pbpA – Peptidoglycan D,D-transpeptidase MrdA, Pseudomonas aeruginosa

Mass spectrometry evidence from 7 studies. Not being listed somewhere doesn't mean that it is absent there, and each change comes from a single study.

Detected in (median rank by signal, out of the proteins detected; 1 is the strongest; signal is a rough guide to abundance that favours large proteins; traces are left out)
* cultured cells (Pseudomonas aeruginosa with Pseudomonas phage phiKZ)  rank 1300 of 3300 (1 study)
* cultured cells (Pseudomonas aeruginosa with Pseudomonas phage WCHPA-P1)  rank 1800 of 3400 (1 study)
* cultured cells  rank 1900 of 3800 (6 studies, 760 to 2600)

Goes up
* Pseudomonas aeruginosa clinical isolate LESB58 grown in cation-adjusted Mueller-Hinton broth; carbenicillin (4 h) vs untreated 4 h control: 2.2-fold (n=4)
* Pseudomonas aeruginosa UCBPP-PA14 cells in MOPS minimal medium; nutrient-replete growth vs 48 h nitrogen starvation: 2-fold (n=4)

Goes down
* Pseudomonas aeruginosa UCBPP-PA14 cells in MOPS minimal medium; 24 h carbon starvation (after nitrogen starvation) vs 48 h nitrogen starvation: 1.6-fold (n=4)